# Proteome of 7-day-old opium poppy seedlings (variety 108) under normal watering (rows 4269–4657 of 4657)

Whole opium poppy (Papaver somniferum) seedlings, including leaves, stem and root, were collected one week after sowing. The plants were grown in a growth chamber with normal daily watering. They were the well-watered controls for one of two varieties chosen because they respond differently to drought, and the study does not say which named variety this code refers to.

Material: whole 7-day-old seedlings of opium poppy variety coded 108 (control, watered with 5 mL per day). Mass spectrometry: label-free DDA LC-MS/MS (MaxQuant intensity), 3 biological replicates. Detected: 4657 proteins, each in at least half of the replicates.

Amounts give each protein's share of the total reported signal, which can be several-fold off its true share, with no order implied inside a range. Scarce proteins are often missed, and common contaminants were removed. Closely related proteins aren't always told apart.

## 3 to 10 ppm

| Gene | Description |
| --- | --- |
| C5167_001460 | t-SNARE coiled-coil homology domain-containing protein |
| C5167_001764 | RNA helicase |
| C5167_002111 | Uncharacterized protein |
| C5167_002538 | Uncharacterized protein |
| C5167_002970 | Cytochrome P450 |
| C5167_004781 | RmlD-like substrate binding domain-containing protein |
| C5167_005211 | SAM_MT_RSMB_NOP domain-containing protein |
| C5167_006678 | Pre-mRNA-splicing factor SPF27 |
| C5167_006888 | Exostosin domain-containing protein |
| C5167_006968 | Coiled-coil domain-containing protein SCD2 |
| C5167_006994 | Uncharacterized protein |
| C5167_007007 | Amidohydro-rel domain-containing protein |
| C5167_008336 | Uncharacterized protein |
| C5167_008891 | Leucine-rich repeat-containing N-terminal plant-type domain-containing protein |
| C5167_010852 | L-ascorbate oxidase |
| C5167_012147 | Pathogen-related protein |
| C5167_013281 | NAD(+) kinase |
| C5167_013580 | RuvB-like helicase |
| C5167_014044 | Diphthine methyl ester synthase |
| C5167_017218 | CBS domain-containing protein |
| C5167_017406 | SWI/SNF-like complex subunit BAF250 C-terminal domain-containing protein |
| C5167_017447 | Barwin domain-containing protein |
| C5167_017865 | Vesicle tethering protein Uso1/P115-like head domain-containing protein |
| C5167_017886 | Methyltransferase domain-containing protein |
| C5167_018729 | Isochorismatase domain-containing protein |
| C5167_019031 | Lactamase_B domain-containing protein |
| C5167_019072 | Uncharacterized protein |
| C5167_019109 | cwf21 domain-containing protein |
| C5167_019256 | HotDog ACOT-type domain-containing protein |
| C5167_019587 | AAA domain-containing protein |
| C5167_020862 | C2 domain-containing protein |
| C5167_021078 | Uncharacterized protein |
| C5167_021867 | Methyltransferase |
| C5167_023794 | glucan endo-1,3-beta-D-glucosidase |
| C5167_024384 | Uncharacterized protein |
| C5167_024896 | WD_REPEATS_REGION domain-containing protein |
| C5167_025474 | Uncharacterized protein |
| C5167_025563 | J domain-containing protein |
| C5167_033079 | SLH domain-containing protein |
| C5167_033425 | RCC1-like domain-containing protein |
| C5167_033471 | AMP-binding domain-containing protein |
| C5167_034790 | Bulb-type lectin domain-containing protein |
| C5167_036302 | Tyrosinase_Cu-bd domain-containing protein |
| C5167_037145 | U1-type domain-containing protein |
| C5167_037276 | Aa_trans domain-containing protein |
| C5167_037643 | Purple acid phosphatase |
| C5167_039621 | Lipase_GDSL domain-containing protein |
| C5167_042750 | Starch synthase, chloroplastic/amyloplastic |
| C5167_045479 | Uncharacterized protein |
| C5167_045557 | Translin-associated protein X |
| C5167_045571 | MHD1 domain-containing protein |
| C5167_047646 | 4-coumarate--CoA ligase |
| C5167_049494 | RNA helicase |
| C5167_049714 | Uncharacterized protein |
| C5167_049760 | PMR5N domain-containing protein |
| C5167_050222 | BSD domain-containing protein |
| C5167_050248 | Pyrroline-5-carboxylate reductase |
| C5167_050854 | glutathione transferase |
| C5167_051195 | Uncharacterized protein |

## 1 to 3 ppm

| Gene name | Protein |
| --- | --- |
| C5167_000062 | Glycine rich protein |
| C5167_000807 | Histone domain-containing protein |
| C5167_001100 | Cellulose synthase |
| C5167_001226 | Acyl-CoA-binding domain-containing protein |
| C5167_001265 | Tyrosine specific protein phosphatases domain-containing protein |
| C5167_001342 | Xyloglucan endotransglucosylase/hydrolase |
| C5167_001391 | VPS37 C-terminal domain-containing protein |
| C5167_001396 | Uncharacterized protein |
| C5167_001580 | 18 kDa seed maturation protein |
| C5167_001757 | Glycerol-3-phosphate dehydrogenase |
| C5167_001793 | PWI domain-containing protein |
| C5167_001949 | Histone-lysine N-methyltransferase |
| C5167_001964 | UBC core domain-containing protein |
| C5167_001976 | Arf-GAP domain-containing protein |
| C5167_002023 | S5A_REDUCTASE domain-containing protein |
| C5167_002069 | J domain-containing protein |
| C5167_002075 | t-SNARE coiled-coil homology domain-containing protein |
| C5167_002110 | GOLD domain-containing protein |
| C5167_002142 | Protein kinase domain-containing protein |
| C5167_002417 | Phosphoinositide phospholipase C |
| C5167_002495 | NAD(P)H dehydrogenase (quinone) |
| C5167_002503 | Mitochondrial fission protein ELM1 |
| C5167_002551 | F-box domain-containing protein |
| C5167_003228 | SEC7 domain-containing protein |
| C5167_003428 | Protein kinase domain-containing protein |
| C5167_003459 | Bet_v_1 domain-containing protein |
| C5167_003525 | FCP1 homology domain-containing protein |
| C5167_004451 | 2-Hacid_dh_C domain-containing protein |
| C5167_004836 | Uncharacterized protein |
| C5167_004854 | Glutathione transferase |
| C5167_005073 | Cytochrome P450 |
| C5167_005184 | Nitroreductase domain-containing protein |
| C5167_005341 | Fe2OG dioxygenase domain-containing protein |
| C5167_005344 | TPR repeat-containing thioredoxin TDX |
| C5167_005465 | SMP-30/Gluconolactonase/LRE-like region domain-containing protein |
| C5167_005485 | WD_REPEATS_REGION domain-containing protein |
| C5167_005857 | Macro domain-containing protein |
| C5167_006164 | ribose-phosphate diphosphokinase |
| C5167_006179 | Uncharacterized protein |
| C5167_006183 | MHD domain-containing protein |
| C5167_006219 | RanBD1 domain-containing protein |
| C5167_006331 | Protein COFACTOR ASSEMBLY OF COMPLEX C SUBUNIT B CCB2, chloroplastic |
| C5167_006374 | HDAC_interact domain-containing protein |
| C5167_006745 | E2 ubiquitin-conjugating enzyme |
| C5167_006782 | GYF domain-containing protein |
| C5167_006937 | Uncharacterized protein |
| C5167_007176 | Probable 6-phosphogluconolactonase |
| C5167_008124 | Peroxidase |
| C5167_008144 | Uncharacterized protein |
| C5167_008162 | ZnMc domain-containing protein |
| C5167_008171 | Glycosyltransferase |
| C5167_008182 | Glycosyltransferase |
| C5167_008288 | Uncharacterized protein |
| C5167_008420 | Endoglucanase |
| C5167_008423 | 4-alpha-glucanotransferase |
| C5167_008542 | S-acyltransferase |
| C5167_008589 | FAD_binding_3 domain-containing protein |
| C5167_008707 | Pyruvate kinase |
| C5167_008763 | K Homology domain-containing protein |
| C5167_008971 | OPA3-like protein |
| C5167_009008 | Protein kinase domain-containing protein |
| C5167_009033 | AtTam37 zinc finger domain-containing protein |
| C5167_009254 | Peroxisome biogenesis protein 22 |
| C5167_009404 | CCR4-NOT transcription complex subunit 9 |
| C5167_009406 | DUF1068 domain-containing protein |
| C5167_009422 | Serine/threonine protein phosphatase 2A regulatory subunit |
| C5167_009427 | NAD(P)H dehydrogenase subunit 5 |
| C5167_009472 | Uncharacterized protein |
| C5167_009583 | ABC1 domain-containing protein |
| C5167_009671 | EF-hand domain-containing protein |
| C5167_009682 | Peroxin-5 |
| C5167_009709 | C3HC-type domain-containing protein |
| C5167_009865 | Protein kinase domain-containing protein |
| C5167_010049 | Formamidase |
| C5167_010050 | Formamidase |
| C5167_010188 | CTLH domain-containing protein |
| C5167_010217 | Leucine-rich repeat-containing N-terminal plant-type domain-containing protein |
| C5167_010380 | Thaumatin-like protein |
| C5167_010419 | Microsomal prostaglandin E synthase 2 |
| C5167_010420 | HMA domain-containing protein |
| C5167_010616 | UDP-glycosyltransferases domain-containing protein |
| C5167_010829 | Expp1 protein |
| C5167_010835 | DUF7798 domain-containing protein |
| C5167_010943 | Kinesin motor domain-containing protein |
| C5167_010962 | Patatin |
| C5167_011007 | Rapid ALkalinization Factor |
| C5167_011014 | AIR carboxylase |
| C5167_011050 | 4-coumarate--CoA ligase |
| C5167_011110 | Uncharacterized protein |
| C5167_011113 | Dolichyl-diphosphooligosaccharide--protein glycosyltransferase subunit 1 |
| C5167_011175 | SH3 domain-containing protein |
| C5167_011220 | PAP_fibrillin domain-containing protein |
| C5167_011244 | Pathogen-related protein-like |
| C5167_011982 | Uncharacterized protein |
| C5167_012061 | Pro-apoptotic serine protease NMA111 |
| C5167_012143 | AB hydrolase-1 domain-containing protein |
| C5167_012323 | Ferrochelatase |
| C5167_012465 | ABC transporter domain-containing protein |
| C5167_012543 | Protein arginine N-methyltransferase |
| C5167_012552 | MPN domain-containing protein |
| C5167_012592 | Fe2OG dioxygenase domain-containing protein |
| C5167_012773 | Homeobox domain-containing protein |
| C5167_013008 | Uncharacterized protein |
| C5167_013145 | Prenylcys_lyase domain-containing protein |
| C5167_013282 | J domain-containing protein |
| C5167_013485 | Vacuolar protein sorting-associated protein 45 homolog |
| C5167_013662 | Peptidase A1 domain-containing protein |
| C5167_013751 | THO complex subunit 5B |
| C5167_013905 | Auxin efflux carrier |
| C5167_013960 | Inorganic diphosphatase |
| C5167_013964 | Peroxisomal membrane protein 11A |
| C5167_014043 | Uncharacterized protein |
| C5167_014074 | Microsomal prostaglandin E synthase 2 |
| C5167_014153 | GFO_IDH_MocA domain-containing protein |
| C5167_014177 | MFS domain-containing protein |
| C5167_014409 | CULLIN_2 domain-containing protein |
| C5167_014984 | Uncharacterized protein |
| C5167_014996 | AMP-binding domain-containing protein |
| C5167_015119 | Chromatin modification-related protein MEAF6 |
| C5167_015139 | Mitochondrial carrier protein |
| C5167_015157 | Vacuolar protein sorting-associated protein 26 |
| C5167_015353 | PP2A regulatory subunit TAP46 |
| C5167_015621 | Ribosomal protein S16 |
| C5167_015627 | Transmembrane protein |
| C5167_017067 | J domain-containing protein |
| C5167_017127 | Uncharacterized protein |
| C5167_017138 | AMP_N domain-containing protein |
| C5167_017236 | FAM192A_Fyv6_N domain-containing protein |
| C5167_017253 | Glyco_hydro_19_cat domain-containing protein |
| C5167_017324 | Protein MON2 homolog |
| C5167_017366 | Protein kinase domain-containing protein |
| C5167_017396 | EF-hand domain-containing protein |
| C5167_017418 | Histone acetyltransferase |
| C5167_017449 | Uncharacterized protein |
| C5167_017511 | CCR4-NOT transcription complex subunit 11 |
| C5167_017514 | Vacuolar protein sorting-associated protein 52 A |
| C5167_017521 | Uncharacterized protein |
| C5167_017557 | USP domain-containing protein |
| C5167_017650 | ABC transporter domain-containing protein |
| C5167_017696 | TPR_REGION domain-containing protein |
| C5167_017709 | Peroxidase |
| C5167_017879 | Uncharacterized protein |
| C5167_018245 | WD_REPEATS_REGION domain-containing protein |
| C5167_018348 | Caffeoyl-CoA O-methyltransferase |
| C5167_018665 | MHD1 domain-containing protein |
| C5167_018957 | Uncharacterized protein |
| C5167_019057 | Ubiquinol oxidase |
| C5167_019225 | CTLH domain-containing protein |
| C5167_019586 | Uncharacterized protein |
| C5167_019749 | MHD1 domain-containing protein |
| C5167_019776 | Golgin-84 |
| C5167_020041 | AMP_N domain-containing protein |
| C5167_020074 | Caffeoyl-CoA O-methyltransferase |
| C5167_020591 | DUF1681 domain-containing protein |
| C5167_020601 | ABC transporter domain-containing protein |
| C5167_020743 | AAI domain-containing protein |
| C5167_020776 | N-acetyltransferase domain-containing protein |
| C5167_020811 | Uncharacterized protein |
| C5167_020940 | Methenyltetrahydrofolate cyclohydrolase |
| C5167_020965 | Kinesin motor domain-containing protein |
| C5167_021361 | PWWP domain-containing protein |
| C5167_021944 | ThiF domain-containing protein |
| C5167_022139 | EF-hand domain-containing protein |
| C5167_022226 | Stress up-regulated Nod 19 protein |
| C5167_022376 | YrdC-like domain-containing protein |
| C5167_022477 | Serine/threonine protein phosphatase 2A regulatory subunit |
| C5167_022594 | Protein HGH1 homolog |
| C5167_022606 | Uncharacterized protein |
| C5167_022669 | SHSP domain-containing protein |
| C5167_022751 | Histone-lysine N-methyltransferase |
| C5167_022944 | Endo/exonuclease/phosphatase domain-containing protein |
| C5167_022995 | Ribosome production factor 2 homolog |
| C5167_023193 | AB hydrolase-1 domain-containing protein |
| C5167_023282 | Alpha-galactosidase |
| C5167_023402 | FKBP12-interacting protein of 37 kDa |
| C5167_023450 | Vesicle-fusing ATPase |
| C5167_023659 | PLD phosphodiesterase domain-containing protein |
| C5167_023715 | Glycerol kinase |
| C5167_023733 | ENTH domain-containing protein |
| C5167_023753 | TPR_REGION domain-containing protein |
| C5167_023773 | Protein kinase domain-containing protein |
| C5167_023904 | PKS_ER domain-containing protein |
| C5167_024307 | VPS9 domain-containing protein |
| C5167_024369 | Protein phosphatase methylesterase 1 |
| C5167_024683 | Thioredoxin domain-containing protein |
| C5167_024779 | Chalcone-flavonone isomerase family protein |
| C5167_025595 | Peroxidase |
| C5167_025636 | RF_PROK_I domain-containing protein |
| C5167_025711 | AB hydrolase-1 domain-containing protein |
| C5167_025842 | Glyco_hydro_19_cat domain-containing protein |
| C5167_025872 | Rab-GAP TBC domain-containing protein |
| C5167_031311 | Exportin-T |
| C5167_031445 | LRRNT_2 domain-containing protein |
| C5167_031548 | Ribosomal_S10 domain-containing protein |
| C5167_031644 | 5-nucleotidase |
| C5167_031947 | ABC transmembrane type-1 domain-containing protein |
| C5167_032033 | Abhydrolase_3 domain-containing protein |
| C5167_032123 | PAP2_C domain-containing protein |
| C5167_032498 | Cell morphogenesis protein N-terminal domain-containing protein |
| C5167_032642 | MOB kinase activator-like 1A |
| C5167_033064 | WIT1/2 N-terminal helical bundle domain-containing protein |
| C5167_033133 | Component of oligomeric Golgi complex 2 |
| C5167_033248 | Peroxisome biogenesis protein 22 |
| C5167_033343 | Uncharacterized protein |
| C5167_033553 | YrdC-like domain-containing protein |
| C5167_033653 | CBS domain-containing protein |
| C5167_033896 | Ubiquitin-specific protease family C19-related protein |
| C5167_034130 | Alpha-L-fucosidase |
| C5167_034147 | tRNA uridine 5-carboxymethylaminomethyl modification enzyme C-terminal subdomain domain-containing protein |
| C5167_034149 | PABS domain-containing protein |
| C5167_034218 | TH1 domain-containing protein |
| C5167_034276 | Ribulose bisphosphate carboxylase small chain |
| C5167_034627 | EF-hand domain-containing protein |
| C5167_035060 | C2 domain-containing protein |
| C5167_035351 | SRP54 domain-containing protein |
| C5167_035428 | Proteasome subunit alpha type |
| C5167_036548 | Knottins-like domain-containing protein |
| C5167_036816 | RING-type E3 ubiquitin transferase |
| C5167_036971 | Fe2OG dioxygenase domain-containing protein |
| C5167_037036 | MATH domain-containing protein |
| C5167_037191 | Alcohol dehydrogenase 1 |
| C5167_037332 | MYB transcription factor |
| C5167_037515 | Uncharacterized protein |
| C5167_037686 | Serine carboxypeptidase S28 family protein |
| C5167_037819 | Dirigent protein |
| C5167_038019 | Fatty acyl-CoA reductase |
| C5167_038200 | MFS domain-containing protein |
| C5167_038575 | Carbonic anhydrase |
| C5167_038971 | Transmembrane protein 245 |
| C5167_039006 | Nudix hydrolase domain-containing protein |
| C5167_039054 | FRIGIDA-like protein |
| C5167_039142 | AAA domain-containing protein |
| C5167_039211 | TraB family protein |
| C5167_039278 | SUI1 domain-containing protein |
| C5167_039384 | Aspergillus nuclease S(1) |
| C5167_039487 | YlmH_RBD domain-containing protein |
| C5167_039738 | PPR_long domain-containing protein |
| C5167_039808 | Rhamnogalacturonan endolyase |
| C5167_039814 | Uncharacterized protein |
| C5167_040063 | PPO1_KFDV domain-containing protein |
| C5167_040456 | Molybdopterin synthase catalytic subunit |
| C5167_040645 | Cytochrome b561 and DOMON domain-containing protein |
| C5167_040713 | Glycosyltransferase |
| C5167_040997 | BP28CT domain-containing protein |
| C5167_041342 | Phosphoglycerate mutase-like protein 1 |
| C5167_042212 | EF-hand domain-containing protein |
| C5167_042461 | CBS domain-containing protein |
| C5167_042997 | RRM domain-containing protein |
| C5167_043506 | CBFD_NFYB_HMF domain-containing protein |
| C5167_043531 | Glycosyltransferase |
| C5167_043609 | FAD-binding PCMH-type domain-containing protein |
| C5167_043793 | C2 domain-containing protein |
| C5167_043986 | PfkB domain-containing protein |
| C5167_044094 | Glyco_18 domain-containing protein |
| C5167_044168 | Fe2OG dioxygenase domain-containing protein |
| C5167_044459 | GST N-terminal domain-containing protein |
| C5167_044506 | Uncharacterized protein |
| C5167_044563 | DNA topoisomerase 2 |
| C5167_045054 | G10 protein |
| C5167_045204 | Beta-glucosidase |
| C5167_045280 | Tubby C-terminal domain-containing protein |
| C5167_045299 | Peroxidase |
| C5167_045306 | Peroxidase |
| C5167_045360 | EGF_CA domain-containing protein |
| C5167_045452 | CN hydrolase domain-containing protein |
| C5167_045481 | FAS1 domain-containing protein |
| C5167_045577 | 60S ribosomal protein L7a |
| C5167_045588 | Hydroxymethylglutaryl-CoA lyase |
| C5167_045685 | Glucan endo-1,3-beta-D-glucosidase |
| C5167_045897 | LRRNT_2 domain-containing protein |
| C5167_045904 | Proteasome subunit alpha type |
| C5167_046010 | Exocyst complex component |
| C5167_046019 | DUF538 domain-containing protein |
| C5167_046213 | Uncharacterized protein |
| C5167_046473 | AB hydrolase-1 domain-containing protein |
| C5167_046535 | Neprosin PEP catalytic domain-containing protein |
| C5167_046597 | LisH domain-containing protein |
| C5167_046612 | Rab-GAP TBC domain-containing protein |
| C5167_046793 | Hydrolase_4 domain-containing protein |
| C5167_046960 | J domain-containing protein |
| C5167_046967 | Uncharacterized protein |
| C5167_047012 | Uncharacterized protein |
| C5167_047066 | Protein SSUH2 homolog |
| C5167_047261 | Glutaredoxin domain-containing protein |
| C5167_047322 | xanthine dehydrogenase |
| C5167_047387 | CHD3-type chromatin-remodeling factor PICKLE |
| C5167_047496 | Methyltransferase domain-containing protein |
| C5167_047578 | Uncharacterized protein |
| C5167_047699 | DUF7722 domain-containing protein |
| C5167_047948 | Peptidylprolyl isomerase |
| C5167_048082 | DUF7733 domain-containing protein |
| C5167_048120 | Lipase_GDSL domain-containing protein |
| C5167_048277 | WD40 repeat-containing protein SMU1 |
| C5167_048332 | Peroxisomal membrane protein 11C |
| C5167_048577 | Fe2OG dioxygenase domain-containing protein |
| C5167_048671 | Protein kinase domain-containing protein |
| C5167_048775 | NAD(P)-bd_dom domain-containing protein |
| C5167_048852 | Oxidored_FMN domain-containing protein |
| C5167_048876 | Large ribosomal subunit protein uL29m |
| C5167_048919 | RRM domain-containing protein |
| C5167_049169 | Monogalactosyldiacylglycerol synthase |
| C5167_049299 | Bifunctional fucokinase/fucose pyrophosphorylase |
| C5167_049336 | Protein kinase domain-containing protein |
| C5167_049508 | Metal tolerance protein 1-like |
| C5167_049899 | Elongation factor G, mitochondrial |
| C5167_050295 | Phosphatase PP2A regulatory subunit A/Splicing factor 3B subunit 1-like HEAT repeat domain-containing protein |
| C5167_050322 | Fe2OG dioxygenase domain-containing protein |
| C5167_050721 | S1 motif domain-containing protein |
| C5167_050773 | Succinate dehydrogenase assembly factor 2, mitochondrial |
| C5167_051077 | Lipase_GDSL domain-containing protein |
| C5167_051152 | DNA-directed RNA polymerase |
| T6ODM | Thebaine 6-O-demethylase |

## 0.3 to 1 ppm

| Symbol | Protein |
| --- | --- |
| C5167_001337 | Uncharacterized protein |
| C5167_003288 | C3H1-type domain-containing protein |
| C5167_006240 | 60S ribosomal protein L7a |
| C5167_007220 | Beta-catenin-like protein 1 N-terminal domain-containing protein |
| C5167_008452 | F-actin-capping protein subunit beta |
| C5167_010361 | Dirigent protein |
| C5167_014401 | Thioredox_DsbH domain-containing protein |
| C5167_015643 | Lipase_GDSL domain-containing protein |
| C5167_018522 | Protein kinase domain-containing protein |
| C5167_021963 | Polysacc_synt_4 domain-containing protein |
| C5167_021967 | Histidine kinase |
| C5167_023147 | glutathione transferase |
| C5167_031957 | Pantothenate kinase |
| C5167_036422 | Lipoxygenase |
| C5167_037371 | Calcium-transporting ATPase |
| C5167_044908 | E3 UFM1-protein ligase 1 homolog |
| C5167_046989 | Delta-1-pyrroline-5-carboxylate synthase |
| C5167_047298 | Pyruvate decarboxylase |